# ITGA4 (Integrin alpha-4), Homo sapiens (entries 1 to 210 of 420)

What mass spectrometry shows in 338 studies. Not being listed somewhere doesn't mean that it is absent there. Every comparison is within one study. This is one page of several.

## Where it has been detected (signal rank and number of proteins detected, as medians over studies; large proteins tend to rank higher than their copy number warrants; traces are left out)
stool; #73 of 370 (1 study)
NCI-H929 cells; #780 of 8500 (1 study)
activated CD4+ T cells; #520 of 3400 (1 study)
WM239A cells; #870 of 7200 (1 study)
HEL cells; #840 of 5500 (1 study)
MOLT-4 cells; #900 of 5600 (2 studies, 770 to 1000)
iPSC-derived skeletal muscle cells; #420 of 1200 (1 study)
HMy2.C1R cells; #1100 of 7700 (1 study)
OCI-AML5 cells; #970 of 5900 (1 study)
iPSC-derived microglia; #1000 of 6700 (2 studies, 800 to 1300)
U1 cells (Homo sapiens with Human immunodeficiency virus 1); #1100 of 6400 (1 study)
BLM cells; #1200 of 7700 (1 study)
ML-2 cells; #1100 of 5800 (1 study)
TEX cells; #1200 of 6800 (1 study)
HEL92.1.7 cells; #1200 of 5800 (1 study)
Jurkat cells; #1200 of 5600 (19 studies, middle half 970 to 1700)
SET-2 cells; #1200 of 5900 (1 study)
mesangial cells; #1300 of 6800 (1 study)
MM6 cells; #1300 of 5900 (1 study)
HFFF-TERT fibroblasts (Homo sapiens with Vaccinia virus); #1400 of 6900 (2 studies, 1100 to 1600)
fibroblasts; #1400 of 7000 (4 studies, 870 to 2600)
EOL-1 cells; #1300 of 5900 (1 study)
HEK293 Flp-In cells; #1600 of 8400 (1 study)
CD8+ CAR-T cells; #1400 of 6400 (1 study)
induced regulatory T cells; #1100 of 3500 (1 study)
skin fibroblasts; #1300 of 5000 (4 studies, 1100 to 1700)
HL-60 cells; #1400 of 5500 (4 studies, 920 to 2500)
LOUCY cells; #1100 of 3600 (1 study)
Mono-Mac-6 cells; #1400 of 6000 (1 study)
fibroblasts (Homo sapiens with Murine respirovirus); #1600 of 7300 (1 study)
HFFF-TERT fibroblasts; #1600 of 6900 (2 studies, 1200 to 1900)
UT-7 cells; #1400 of 5900 (1 study)
KYSE-270 cells; #1700 of 8300 (1 study)
U937 cells; #1400 of 5400 (6 studies, 340 to 2600)
PL-21 cells; #1500 of 5700 (1 study)
KG-1 cells; #1500 of 6000 (1 study)
AMO-1 cells; #1200 of 3900 (2 studies, 1000 to 1500)
CD8+ T cell clones; #1100 of 2800 (1 study)
OCI-AML2 cells; #1500 of 5200 (2 studies, 1300 to 1600)
THP-1 cells; #1600 of 5900 (12 studies, middle half 1400 to 1900)
SaOS-2 cells; #1500 of 5400 (2 studies, 230 to 2900)
SK-MEL-147 cells; #1900 of 8000 (1 study)
iPSC-derived cardioids; #1400 of 4600 (1 study)
JJN-3 cells; #2000 of 8400 (1 study)
KG-1a cells; #1700 of 6000 (1 study)
RS4;11 cells; #1700 of 5800 (1 study)
CD4+CCR6+ T cells; #1600 of 5000 (1 study)
CCRF-CEM cells; #1300 of 3600 (1 study)
ME-1 cells; #1700 of 5800 (1 study)
T cells; #1400 of 3700 (4 studies, 710 to 2400)
SIG-M5 cells; #1700 of 5800 (1 study)
CD4+ T cells; #2000 of 7700 (2 studies, 1400 to 2600)
RD cells; #2000 of 7700 (2 studies, 1300 to 2700)
PEER cells; #1400 of 3400 (1 study)
OCI cells; #1200 of 2900 (1 study)
HFFF-TERT fibroblasts (Homo sapiens with Human betaherpesvirus 5); #1800 of 6200 (1 study)
fibroblasts (Homo sapiens with Human betaherpesvirus 5); #1900 of 6900 (1 study)
3D bone model; #1400 of 3300 (1 study)
bone marrow reticulocytes; #990 of 1700 (1 study)
MOLT-16 cells; #1400 of 3400 (1 study)
hepatic stellate cells; #1900 of 6400 (1 study)
SKM-1 cells; #1800 of 6000 (1 study)
K029A cells; #1900 of 6300 (1 study)
bone marrow plasma cells; #1700 of 4900 (2 studies, 1500 to 1900)
MV4-11 cells; #2000 of 6700 (5 studies, 260 to 3300)
Flp-In 293 cells; #2100 of 7700 (1 study)
HPB-ALL cells; #1400 of 3200 (1 study)
colon; #1600 of 4600 (2 studies, 1100 to 2100)
ALL-SIL cells; #1400 of 3300 (1 study)
P12-ICHIKAWA cells; #1400 of 3300 (1 study)
NALM-6 cells; #2200 of 8100 (1 study)
Kasumi-1 cells; #1600 of 4500 (3 studies, 360 to 2700)
HFFF-TERT fibroblasts (Homo sapiens with human cytomegalovirus); #2100 of 7300 (1 study)
memory T cells; #1800 of 5500 (1 study)
NB4 cells; #1700 of 4900 (2 studies, 1300 to 2100)
SEM cells; #2200 of 8100 (1 study)
SUP-T1 cells; #1400 of 3100 (1 study)
Tig120 fibroblasts; #1500 of 3500 (1 study)
OCI-AML3 cells; #1700 of 4300 (3 studies, 360 to 2100)
AML blasts; #1900 of 5800 (2 studies, 1800 to 2100)
MM.1S cells; #1900 of 5600 (8 studies, middle half 1400 to 2500)
proximal tubular epithelial cells; #2100 of 6400 (1 study)
dermal fibroblasts; #2000 of 5800 (6 studies, 920 to 3800)
pleura; #1900 of 5500 (1 study)
intermediate monocytes; #1700 of 4100 (1 study)
iPSC-derived astrocytes (Homo sapiens with JC polyomavirus); #2300 of 7600 (1 study)
PLB-985 cells; #2000 of 5900 (1 study)
peripheral blood leukemia cells; #2000 of 5600 (3 studies, 2000 to 2100)
iPSC-derived endothelial cells; #2200 of 6700 (1 study)
iPSC-derived macrophages; #2000 of 5300 (3 studies, 1600 to 2000)
lymphoblastoid cells; #1600 of 3600 (2 studies, 1600 to 1700)
H4 cells; #2000 of 5100 (1 study)
peripheral blood AML blasts; #2100 of 5500 (1 study)
skin-derived mast cells; #1800 of 4100 (1 study)
pericytes (Homo sapiens with Human immunodeficiency virus 1 with Severe acute respiratory syndrome coronavirus 2); #2300 of 6500 (1 study)
astrocytes; #2100 of 5600 (1 study)
1BR3-hTERT cells; #2500 of 7400 (1 study)
THP-1 cells (Homo sapiens with Semliki Forest virus); #2000 of 4900 (1 study)
hematopoietic stem cells; #1700 of 3500 (1 study)
pericytes (Homo sapiens with Severe acute respiratory syndrome coronavirus 2); #2400 of 6500 (1 study)
HFF-1 cells; #2600 of 7200 (2 studies, 1900 to 3200)
OPM-2 cells; #2800 of 8100 (1 study)
CD8+ T cells; #1700 of 2900 (1 study)
pericytes; #2500 of 6500 (1 study)
MOLM-13 cells; #2400 of 5800 (3 studies, 1300 to 3200)
OCI-Ly1 cells; #2800 of 7900 (1 study)
foreskin fibroblasts; #2700 of 7200 (1 study)
lymphoma cell lines; #3100 of 9100 (1 study)
SD-1 cells; #2500 of 5700 (1 study)
acute myeloid leukemia cells; #2100 of 4300 (1 study)
AML cells; #2500 of 5800 (4 studies, 1200 to 2600)
MelJuSo cells; #2700 of 6700 (1 study)
MO3.13 cells; #1900 of 3200 (1 study)
brainstem organoids; #1800 of 3000 (1 study)
HPNE cells; #2300 of 4900 (1 study)
choroid plexus organoids; #2700 of 6300 (1 study)
naive T cells; #2500 of 5400 (1 study)
BJ-5ta cells; #2700 of 6400 (1 study)
MD55A3 cells; #3000 of 7700 (1 study)
iPSC-derived astrocytes; #2900 of 6900 (2 studies, 1500 to 4300)
CD4+ CAR-T cells; #2500 of 5100 (1 study)
143B cells; #2400 of 4500 (1 study)
KBM-7 cells; #3100 of 7500 (1 study)
HSB-2 cells; #2100 of 3300 (1 study)
myoblasts (Homo sapiens with Zika virus); #2100 of 3300 (1 study)
osteosarcoma cells; #3100 of 7100 (1 study)
vertebra; #2800 of 5700 (1 study)
skull; #2600 of 5100 (1 study)
iPSC-derived myoblasts; #2800 of 5700 (1 study)
kidney tubular epithelial cells; #3500 of 9200 (1 study)
HAP1 cells; #3100 of 7100 (9 studies, middle half 2800 to 3500)
KARPAS-45 cells; #2200 of 3400 (1 study)
THP-1 macrophages (Homo sapiens with Vaccinia virus); #3200 of 7200 (1 study)
bone marrow mesenchymal stem cells; #3100 of 7100 (1 study)
JeKo-1 cells; #2800 of 5500 (1 study)
MEG-01 cells; #3300 of 7300 (2 studies, 2700 to 3900)
MUTZ-3 cells; #2500 of 4200 (1 study)
HT-1080 cells; #3600 of 8900 (1 study)
peripheral blood leukocytes; #2400 of 4100 (1 study)
N/TERT-1 keratinocytes; #3200 of 6900 (1 study)
T-ALL cells; #3400 of 7500 (1 study)
myoblasts; #2300 of 3400 (1 study)
1321N1 cells; #4100 of 11000 (1 study)
bronchoalveolar lavage fluid; #2700 of 4600 (1 study)
peripheral blood mononuclear cells; #3100 of 6100 (4 studies, 2600 to 3600)
HFF-1 cells (Homo sapiens with Human betaherpesvirus 5); #2800 of 5100 (1 study)
LPS141 cells; #3200 of 6600 (1 study)
CD34+ hematopoietic stem/progenitor cells; #3300 of 7000 (1 study)
mature monocyte-derived dendritic cells (Homo sapiens with human herpesvirus 2); #2500 of 3800 (1 study)
macrophages; #2500 of 3900 (1 study)
LP-1 cells; #3700 of 8100 (1 study)
HFFF2 cells; #3300 of 6700 (1 study)
pelvis; #3000 of 5400 (1 study)
mesenchymal stem cells; #3000 of 5400 (2 studies, 1600 to 4400)
MRC-5 cells; #3200 of 5900 (1 study)
H1299 cells; #3600 of 7500 (2 studies, 3200 to 4000)
ARPE-19 cells; #3800 of 8300 (1 study)
AC16 cells (Homo sapiens with Severe acute respiratory syndrome coronavirus 2); #2800 of 4400 (1 study)
cultured adipocytes; #3300 of 6000 (1 study)
tumor pericytes; #3200 of 5600 (1 study)
cardiac fibroblasts; #2700 of 3900 (1 study)
MRC-5 cells (Homo sapiens with Simian adenovirus Y25 with Severe acute respiratory syndrome coronavirus 2); #3300 of 5900 (1 study)
osteoblasts; #3600 of 7100 (1 study)
monocyte-derived mature dendritic cells (Homo sapiens with Human alphaherpesvirus 2); #2700 of 3900 (1 study)
lentoid bodies; #4000 of 8700 (1 study)
monocyte-derived macrophages; #3400 of 6300 (2 studies, 3200 to 3700)
THP-1 macrophages; #3200 of 5500 (5 studies, 1900 to 3500)
leukemic stem/progenitor cells; #3900 of 7800 (1 study)
SK-MEL-28 cells; #4600 of 11000 (1 study)
SK-MEL-2 cells; #3700 of 6600 (1 study)
placenta barrier model; #3800 of 7000 (1 study)
SK-N-BE(2) cells; #4000 of 7600 (1 study)
gingival fibroblasts (Homo sapiens with Human alphaherpesvirus 1); #3300 of 5200 (1 study)
BT-549 cells; #4000 of 7500 (1 study)
pancreatic tumor; #4200 of 8200 (2 studies, 3200 to 5100)
carotid atherosclerotic plaque; #3100 of 4400 (1 study)
TIG-3 cells; #3800 of 6700 (1 study)
A-498 cells; #4000 of 7400 (1 study)
Flp-In T-REx 293 cells; #4300 of 8300 (1 study)
Ewing sarcoma cells; #4100 of 7300 (1 study)
cholangiocytes; #4200 of 7500 (1 study)
HEK293 cells; #4300 of 7900 (12 studies, middle half 4000 to 4600)
microglia; #4100 of 7200 (1 study)
craniopharyngioma; #3500 of 5300 (1 study)
vertebra bone marrow; #3600 of 5400 (1 study)
HaCaT cells; #4700 of 9000 (2 studies, 4200 to 5200)
astrocytes (Homo sapiens with Severe acute respiratory syndrome coronavirus 2); #3700 of 5600 (1 study)
colorectal tumor; #5000 of 10000 (1 study)
LX-2 cells; #4300 of 7300 (2 studies, 3900 to 4700)
IMR-90 cells; #4300 of 7500 (1 study)
jejunal enterocytes; #4000 of 6200 (1 study)
mobilized peripheral blood CD34+ cells; #4700 of 8300 (1 study)
astrocytes (Homo sapiens with Human immunodeficiency virus 1 with Severe acute respiratory syndrome coronavirus 2); #3900 of 5600 (1 study)
AC16 cells; #4200 of 6500 (2 studies, 4100 to 4400)
A549-hACE2 cells (Homo sapiens with Severe acute respiratory syndrome coronavirus 2); #4300 of 6700 (1 study)
cancer-associated fibroblasts; #4400 of 6700 (2 studies, 4000 to 4800)
U2OS cells; #5100 of 9000 (2 studies, 4500 to 5700)
A375 cells; #4400 of 6500 (4 studies, 2800 to 6000)
HEK293T cells; #4900 of 8000 (4 studies, 3300 to 5600)
T-REx-293 cells; #5200 of 8900 (1 study)
A549-hACE2 cells; #4500 of 6700 (1 study)
melanoma; #4800 of 7400 (2 studies, 4400 to 5200)
MDA-MB-468 cells; #5900 of 11000 (1 study)
lung; #5700 of 9800 (2 studies, 5600 to 5700)
induced pluripotent stem cells; #5200 of 8000 (2 studies, 5100 to 5200)
K562 cells; #5300 of 8100 (1 study)
breast; #5000 of 7300 (1 study)
embryonic stem cells; #5900 of 9000 (1 study)
embryoid bodies; #6000 of 9000 (1 study)
head and neck squamous cell carcinoma tumor; #6300 of 9200 (1 study)